== Prps1, Ribose-phosphate pyrophosphokinase 1, Mesocricetus auratus ==

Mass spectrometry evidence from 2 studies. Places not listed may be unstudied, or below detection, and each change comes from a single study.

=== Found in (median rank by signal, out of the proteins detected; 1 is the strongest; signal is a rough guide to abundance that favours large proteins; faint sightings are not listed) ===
inferior colliculus  #1100 of 5000 (1 study)
BHK-21 cells  #2700 of 7000 (1 study)

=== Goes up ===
4 °C cold exposure vs 37 °C, in hamster BHK-21 fibroblast cells: 1.4-fold (n=4)